Title: Rabgef1, RAB guanine nucleotide exchange factor 1 in Rattus norvegicus

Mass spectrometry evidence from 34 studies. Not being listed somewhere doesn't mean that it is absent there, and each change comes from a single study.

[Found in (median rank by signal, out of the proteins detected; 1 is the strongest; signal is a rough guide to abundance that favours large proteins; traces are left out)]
medial prefrontal cortex: no. 1700 of 4500 (1 study)
liver: no. 2100 of 5200 (2 studies, 160 to 3900)
neurointermediate lobe of pituitary: no. 2500 of 7400 (2 studies, 2200 to 2800)
spinal cord: no. 2400 of 6700 (2 studies, 1500 to 3200)
frontal cortex: no. 2500 of 5800 (2 studies, 1700 to 3400)
trigeminal ganglion: no. 2600 of 4800 (1 study)
medial amygdala: no. 2500 of 4500 (1 study)
hippocampus: no. 2800 of 5200 (6 studies, 1900 to 4500)
INS-1E cells: no. 4300 of 10000 (1 study)
cardiomyocytes: no. 2900 of 4700 (2 studies, 2600 to 3200)
INS-1 cells: no. 2900 of 4600 (1 study)
cerebellar white matter: no. 3000 of 4900 (1 study)
NR8383 cells: no. 3300 of 6000 (1 study)
brain: no. 3400 of 6100 (2 studies, 2600 to 4100)
primitive heart tube: no. 3800 of 7100 (1 study)
lung: no. 4000 of 7600 (2 studies, 3100 to 4800)
nucleus accumbens: no. 3500 of 5900 (2 studies, 2100 to 5000)
cortical neurons: no. 3200 of 4700 (1 study)
cerebellum molecular layer: no. 3400 of 5100 (1 study)
heart primordium: no. 4100 of 7200 (1 study)
testis: no. 3700 of 5600 (1 study)
heart: no. 4200 of 6700 (1 study)
kidney: no. 4600 of 7600 (2 studies, 3700 to 5400)
cultured neuronal cells: no. 4200 of 6300 (1 study)
bone marrow mesenchymal stromal cells: no. 4700 of 7300 (1 study)

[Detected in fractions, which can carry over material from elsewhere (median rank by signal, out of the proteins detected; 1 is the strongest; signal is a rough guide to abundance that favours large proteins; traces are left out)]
INS-1E cells, cytoplasm: no. 1800 of 6800 (1 study)
frontal cortex, synaptosomes: no. 1900 of 6700 (1 study)

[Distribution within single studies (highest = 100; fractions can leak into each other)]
fractions of INS-1E cells: cytoplasm 100, whole 26, nucleus 5, membranes 5

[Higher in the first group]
membrane-enriched fraction of rat L6 myoblast cell line differentiated into myotubes | 7-day myotubes vs undifferentiated myoblasts | 1.3-fold (n=3)

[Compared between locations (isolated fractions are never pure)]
Rattus norvegicus INS-1E cells | cytoplasm vs total lysate | 2.9-fold higher (n=3)
Rattus norvegicus INS-1E cells | membrane fraction vs total lysate | 6.8-fold lower (n=3)
Rattus norvegicus INS-1E cells | nucleus vs total lysate | 5.2-fold lower (n=3)

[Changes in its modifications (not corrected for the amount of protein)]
S135 phosphorylation (G3V631): differentiated rat L6 myotubes | aripiprazole vs untreated | 2-fold lower (n=4)